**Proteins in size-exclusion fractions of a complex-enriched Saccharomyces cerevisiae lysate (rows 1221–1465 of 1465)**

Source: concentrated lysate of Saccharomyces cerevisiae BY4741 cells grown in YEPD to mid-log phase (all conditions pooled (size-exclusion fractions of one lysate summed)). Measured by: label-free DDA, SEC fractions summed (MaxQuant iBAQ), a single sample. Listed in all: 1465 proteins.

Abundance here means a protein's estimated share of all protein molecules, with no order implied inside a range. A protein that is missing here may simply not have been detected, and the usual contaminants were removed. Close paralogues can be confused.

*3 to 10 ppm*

| gene | protein |
| --- | --- |
| AIM45 | Probable electron transfer flavoprotein subunit alpha, mitochondrial |
| ALG2 | Alpha-1,3/1,6-mannosyltransferase ALG2 |
| APL3 | AP-2 complex subunit alpha |
| APL4 | AP-1 complex subunit gamma-1 |
| ARG4 | Argininosuccinate lyase |
| ASN1 | Asparagine synthetase [glutamine-hydrolyzing] 1 |
| BEM3 | GTPase-activating protein BEM3 |
| BPT1 | Bile pigment transporter 1 |
| BUD6 | Bud site selection protein 6 |
| BZZ1 | Protein BZZ1 |
| CCR4 | CCR4-Not complex 3'-5'-exoribonuclease subunit Ccr4 |
| CDC14 | Tyrosine-protein phosphatase CDC14 |
| CHO2 | Phosphatidylethanolamine N-methyltransferase |
| CIR1 | Probable electron transfer flavoprotein subunit beta |
| COG8 | Conserved oligomeric Golgi complex subunit 8 |
| CRM1 | Exportin-1 |
| CSE1 | Importin alpha re-exporter |
| CUE3 | RQC trigger complex subunit CUE3 |
| DAT1 | Oligo(A)/oligo(T)-binding protein |
| DBP8 | ATP-dependent RNA helicase DBP8 |
| DCP2 | m7GpppN-mRNA hydrolase |
| DID2 | Vacuolar protein-sorting-associated protein 46 |
| DRS2 | Phospholipid-transporting ATPase DRS2 |
| EAF7 | Chromatin modification-related protein EAF7 |
| ECM16 | Probable ATP-dependent RNA helicase DHR1 |
| EDE1 | EH domain-containing and endocytosis protein 1 |
| ELP4 | Elongator complex protein 4 |
| EMG1 | Ribosomal RNA small subunit methyltransferase NEP1 |
| EPS1 | ER-retained PMA1-suppressing protein 1 |
| ERG5 | C-22 sterol desaturase ERG5 |
| ERV41 | ER-derived vesicles protein ERV41 |
| FAT1 | Very long-chain fatty acid transport protein |
| GEA2 | ARF guanine-nucleotide exchange factor 2 |
| GSC2 | 1,3-beta-glucan synthase component GSC2 |
| HLJ1 | Protein HLJ1 |
| HPR1 | THO complex subunit HPR1 |
| INP53 | Polyphosphatidylinositol phosphatase INP53 |
| JIP4 | Uncharacterized protein JIP4 |
| LAS17 | Proline-rich protein LAS17 |
| LCB4 | Sphingoid long chain base kinase 4 |
| LDB19 | Protein LDB19 |
| LHS1 | Heat shock protein 70 homolog LHS1 |
| LNP1 | Endoplasmic reticulum junction formation protein lunapark |
| LYS2 | L-2-aminoadipate reductase |
| MCM2 | DNA replication licensing factor MCM2 |
| MCM3 | DNA replication licensing factor MCM3 |
| MCM5 | Minichromosome maintenance protein 5 |
| MCM7 | DNA replication licensing factor MCM7 |
| MDM20 | N-terminal acetyltransferase B complex subunit MDM20 |
| MET18 | DNA repair/transcription protein MET18/MMS19 |
| MHP1 | MAP-homologous protein 1 |
| MKT1 | Post-transcriptional regulator MKT1 |
| MNN10 | Probable alpha-1,6-mannosyltransferase MNN10 |
| MNN2 | Alpha-1,2-mannosyltransferase MNN2 |
| MOT1 | TATA-binding protein-associated factor MOT1 |
| MRP51 | Small ribosomal subunit protein bS1m |
| MSH6 | DNA mismatch repair protein MSH6 |
| NEO1 | Phospholipid-transporting ATPase NEO1 |
| NOT3 | General negative regulator of transcription subunit 3 |
| NOT5 | General negative regulator of transcription subunit 5 |
| NSP1 | Nucleoporin NSP1 |
| NUP100 | Nucleoporin NUP100/NSP100 |
| NUP120 | Nucleoporin NUP120 |
| NUP192 | Nucleoporin NUP192 |
| NUP82 | Nucleoporin NUP82 |
| NVJ2 | Nucleus-vacuole junction protein 2 |
| OXP1 | 5-oxoprolinase |
| PAP1 | Poly(A) polymerase |
| PAP2 | Poly(A) RNA polymerase protein 2 |
| PAT1 | Deadenylation-dependent mRNA-decapping factor PAT1 |
| PBP2 | PAB1-binding protein 2 |
| PEP1 | Vacuolar protein sorting/targeting protein VPS10 |
| PEX14 | Peroxisomal membrane protein PEX14 |
| PHO81 | Phosphate system positive regulatory protein PHO81 |
| PIN4 | RNA-binding protein PIN4 |
| PKC1 | Protein kinase C-like 1 |
| PMC1 | Calcium-transporting ATPase 2 |
| POP1 | Ribonucleases P/MRP protein subunit POP1 |
| PPZ1/PPZ2 | Serine/threonine-protein phosphatase PP-Z1 |
| PRP11 | Pre-mRNA-splicing factor PRP11 |
| PTP1 | Tyrosine-protein phosphatase 1 |
| PUF4 | Pumilio homology domain family member 4 |
| RAD50 | DNA repair protein RAD50 |
| RBA50 | RNA polymerase II-associated protein RBA50 |
| RCL1 | rRNA processing protein RCL1 |
| RDH54 | DNA repair and recombination protein RDH54 |
| REB1 | DNA-binding protein REB1 |
| REG1 | Resistance to glucose repression protein 1 |
| RRP1 | Ribosomal RNA-processing protein 1 |
| RRP6 | Exosome complex exonuclease RRP6 |
| RSA1 | Ribosome assembly 1 protein |
| RSC30 | Chromatin structure-remodeling complex protein RSC30 |
| RTC5 | Restriction of telomere capping protein 5 |
| RTS1 | Serine/threonine-protein phosphatase 2A 56 kDa regulatory subunit delta isoform |
| SAC6 | Fimbrin |
| SCC4 | MAU2 chromatid cohesion factor homolog |
| SEC12 | Guanine nucleotide-exchange factor SEC12 |
| SEC16 | COPII coat assembly protein SEC16 |
| SGF29 | SAGA complex subunit SGF29 |
| SHE3 | SWI5-dependent HO expression protein 3 |
| SHS1 | Seventh homolog of septin 1 |
| SIN3 | Transcriptional regulatory protein SIN3 |
| SKI3 | Superkiller protein 3 |
| SKI7 | Superkiller protein 7 |
| SLY1 | Protein SLY1 |
| SMC3 | Structural maintenance of chromosomes protein 3 |
| SNF1 | Carbon catabolite-derepressing protein kinase |
| SNF4 | 5'-AMP-activated protein kinase subunit gamma |
| SPA2 | Protein SPA2 |
| SPB4 | ATP-dependent rRNA helicase SPB4 |
| SRC1 | Inner nuclear membrane protein SRC1 |
| SRP102 | Signal recognition particle receptor subunit beta |
| STE12 | Protein STE12 |
| SWA2 | Auxilin-like clathrin uncoating factor SWA2 |
| TAF12 | SAGA complex/transcription factor TFIID complex subunit TAF12 |
| TAN1/SEC15 | tRNA acetyltransferase TAN1 |
| TFB1 | General transcription and DNA repair factor IIH subunit TFB1 |
| THO2 | THO complex subunit 2 |
| TMA23 | Protein TMA23 |
| TOP1 | DNA topoisomerase 1 |
| TPA1 | Prolyl 3,4-dihydroxylase TPA1 |
| TRL1 | tRNA ligase |
| TRM3 | tRNA (guanosine(18)-2'-O)-methyltransferase |
| UBC12 | NEDD8-conjugating enzyme UBC12 |
| UFD4 | Ubiquitin fusion degradation protein 4 |
| UTP14 | U3 small nucleolar RNA-associated protein 14 |
| UTP30 | Ribosome biogenesis protein UTP30 |
| VAN1 | Mannan polymerase I complex VAN1 subunit |
| VIN7_10583 | Tif3p |
| VPS17 | Vacuolar protein sorting-associated protein 17 |
| VPS35 | Vacuolar protein sorting-associated protein 35 |
| YBR056W | Uncharacterized glycosyl hydrolase YBR056W |
| YCH1 | CDC25-like phosphatase YCH1 |
| YDR061W | Uncharacterized ABC transporter ATP-binding protein YDR061W |
| YER156C | MYG1 protein YER156C |
| YGR117C | Uncharacterized protein YGR117C |
| YGR237C | Uncharacterized protein YGR237C |
| YHR112C | Uncharacterized trans-sulfuration enzyme YHR112C |
| YIF1 | Protein transport protein YIF1 |
| YLR413W | Cell membrane protein YLR413W |
| YNL115C | Uncharacterized vacuolar membrane protein YNL115C |
| YOR1 | Oligomycin resistance ATP-dependent permease YOR1 |
| YPK9 | Vacuolar cation-transporting ATPase YPK9 |
| YPL245W | Uncharacterized protein YPL245W |

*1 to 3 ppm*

| symbol | name |
| --- | --- |
| A0A0L8RDU4 |  |
| ADE3 | C-1-tetrahydrofolate synthase, cytoplasmic |
| AIM21 | Altered inheritance of mitochondria protein 21 |
| AKL1 | Serine/threonine-protein kinase AKL1 |
| APL2 | AP-1 complex subunit beta-1 |
| ARO9 | Aromatic amino acid aminotransferase 2 |
| ARP8 | Actin-like protein ARP8 |
| BEM2 | GTPase-activating protein BEM2/IPL2 |
| BPL1 | Biotin--protein ligase |
| CHS1 | Chitin synthase 1 |
| CTF18 | Chromosome transmission fidelity protein 18 |
| CTK1 | CTD kinase subunit alpha |
| CWC22 | Pre-mRNA-splicing factor CWC22 |
| CYR1 | Adenylate cyclase |
| DSL1 | Protein transport protein DSL1 |
| EMW1 | Essential for maintenance of the cell wall protein 1 |
| GIN4 | Serine/threonine-protein kinase GIN4 |
| GTR2 | GTP-binding protein GTR2 |
| GYL1 | Probable GTPase-activating protein GYL1 |
| HAL5 | Serine/threonine-protein kinase HAL5 |
| HEM1 | 5-aminolevulinate synthase, mitochondrial |
| HFD1 | Fatty aldehyde dehydrogenase HFD1 |
| HSH49 | Protein HSH49 |
| IRC5 | Uncharacterized ATP-dependent helicase IRC5 |
| IVY1 | Protein IVY1 |
| MON2 | Protein MON2 |
| MSH3 | DNA mismatch repair protein MSH3 |
| MUK1 | Protein MUK1 |
| MYO1 | Myosin-1 |
| NAM7 | ATP-dependent helicase NAM7 |
| NDC1 | Nucleoporin NDC1 |
| NMA111 | Pro-apoptotic serine protease NMA111 |
| NMD2 | Nonsense-mediated mRNA decay protein 2 |
| NUP159 | Nucleoporin NUP159 |
| NUP188 | Nucleoporin NUP188 |
| NUS1 | Dehydrodolichyl diphosphate synthase complex subunit NUS1 |
| ORC1 | Origin recognition complex subunit 1 |
| PCF11 | Protein PCF11 |
| PDR16 | Phosphatidylinositol transfer protein PDR16 |
| PMT1 | Dolichyl-phosphate-mannose--protein mannosyltransferase 1 |
| POL3 | DNA polymerase delta catalytic subunit |
| POM152 | Nucleoporin POM152 |
| PRP8 | Pre-mRNA-splicing factor 8 |
| PSK1 | Serine/threonine-protein kinase PSK1 |
| RAV1 | Regulator of V-ATPase in vacuolar membrane protein 1 |
| RBG2 | Ribosome-interacting GTPase 2 |
| RGD2 | Rho-GTPase-activating protein RGD2 |
| RIA1 | Ribosome assembly protein 1 |
| RKM4 | Ribosomal lysine N-methyltransferase 4 |
| RSC3 | Chromatin structure-remodeling complex protein RSC3 |
| SAP185 | SIT4-associating protein SAP185 |
| SEC3 | Exocyst complex component SEC3 |
| SGD1 | Suppressor of glycerol defect protein 1 |
| SIL1 | Nucleotide exchange factor SIL1 |
| SIR3 | Regulatory protein SIR3 |
| SKT5 | Chitin synthase regulator SKT5 |
| SMC1 | Structural maintenance of chromosomes protein 1 |
| SNF2 | Transcription regulatory protein SNF2 |
| STT4 | Phosphatidylinositol 4-kinase STT4 |
| STU2 | Protein STU2 |
| SUM1 | Suppressor of mar1-1 protein |
| TCB2 | Tricalbin-2 |
| TCO89 | Target of rapamycin complex 1 subunit TCO89 |
| TFC7 | Transcription factor tau 55 kDa subunit |
| TRA1 | SAGA complex/NuA4 acetyltransferase complex subunit TRA1 |
| TRS120 | Trafficking protein particle complex II-specific subunit 120 |
| TY2B-OR2/TY2B-B/TY2B-DR1/… | Transposon Ty2-OR2 Gag-Pol polyprotein |
| UBA4 | Adenylyltransferase and sulfurtransferase UBA4 |
| UBP1 | Ubiquitin carboxyl-terminal hydrolase 1 |
| UBX5 | UBX domain-containing protein 5 |
| UME6 | Transcriptional regulatory protein UME6 |
| UNG1 | Uracil-DNA glycosylase |
| URB2 | Nucleolar pre-ribosomal-associated protein 2 |
| VAC14 | Vacuole morphology and inheritance protein 14 |
| VPS74 | Vacuolar protein sorting-associated protein 74 |
| YFR016C | Uncharacterized protein YFR016C |
| YLR419W | Putative ATP-dependent RNA helicase YLR419W |

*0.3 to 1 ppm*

| gene name | protein |
| --- | --- |
| APL6 | AP-3 complex subunit beta |
| BMT5 | 25S rRNA (uridine(2634)-N(3))-methyltransferase |
| BOI1 | BEM1-interacting protein 1 |
| BUD3 | Bud site selection protein 3 |
| BUD4 | Bud site selection protein 4 |
| CDC24 | Cell division control protein 24 |
| DCK1 | DOCK-like protein 1 |
| ECM32 | Putative ATP-dependent RNA helicase ECM32 |
| GDH1/GDH3 | NADP-specific glutamate dehydrogenase 1 |
| HRQ1 | ATP-dependent helicase HRQ1 |
| IPI1 | Pre-rRNA-processing protein IPI1 |
| IST2 | Increased sodium tolerance protein 2 |
| ISW2 | ISWI chromatin-remodeling complex ATPase ISW2 |
| MLP2 | Protein MLP2 |
| NUM1 | Nuclear migration protein NUM1 |
| PRK1 | Actin-regulating kinase PRK1 |
| PRP6 | Pre-mRNA-splicing factor 6 |
| PSK2 | Serine/threonine-protein kinase PSK2 |
| RCO1 | Transcriptional regulatory protein RCO1 |
| SAN1 | Protein SAN1 |
| SPT7 | SAGA complex subunit SPT7 |
| SWI6 | Regulatory protein SWI6 |
| TY1B-H/TY1B-ML1/TY1B-PR2/… | Transposon Ty1-H Gag-Pol polyprotein |
| YSP2 | Membrane-anchored lipid-binding protein YSP2 |